== PS 18:1_19:1 ==

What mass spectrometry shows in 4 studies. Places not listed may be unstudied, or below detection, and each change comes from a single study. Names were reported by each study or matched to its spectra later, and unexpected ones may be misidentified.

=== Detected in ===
- 1771 cells (Canis lupus familiaris) [1 study]
- 17CM98 cells (Canis lupus familiaris) [1 study]
- Abram cells (Canis lupus familiaris) [1 study]
- Angus cells (Canis lupus familiaris) [1 study]
- Bliley cells (Canis lupus familiaris) [1 study]
- C2 cells (Canis lupus familiaris) [1 study]
- CML10C2 cells (Canis lupus familiaris) [1 study]
- CML6M cells (Canis lupus familiaris) [1 study]
- CMT12 cells (Canis lupus familiaris) [1 study]
- CMT27 cells (Canis lupus familiaris) [1 study]
- CTAC cells (Canis lupus familiaris) [1 study]
- Cindy-HSA cells (Canis lupus familiaris) [1 study]
- D17 cells (Canis lupus familiaris) [1 study]
- DH82 cells (Canis lupus familiaris) [1 study]
- Den-HSA cells (Canis lupus familiaris) [1 study]
- Gracie cells (Canis lupus familiaris) [1 study]
- HMPOS cells (Canis lupus familiaris) [1 study]
- Jones cells (Canis lupus familiaris) [1 study]
- Kinsey cells (Canis lupus familiaris) [1 study]
- McKinley cells (Canis lupus familiaris) [1 study]
- Moresco cells (Canis lupus familiaris) [1 study]
- Nike cells (Canis lupus familiaris) [1 study]
- OS24 cells (Canis lupus familiaris) [1 study]
- OSA8 cells (Canis lupus familiaris) [1 study]
- PARKS cells (Canis lupus familiaris) [1 study]
- SB cells (Canis lupus familiaris) [1 study]
- STSA-1 cells (Canis lupus familiaris) [1 study]
- Tyler1 cells (Canis lupus familiaris) [1 study]
- Tyler2 cells (Canis lupus familiaris) [1 study]
- Yamane cells (Canis lupus familiaris) [1 study]
- A549 cells (Homo sapiens) [1 study]
- A549 cells (Homo sapiens with Rickettsia parkeri) [1 study]
- MIA PaCa-2 cells (Homo sapiens) [1 study]
- ear skin (Mus musculus) [1 study]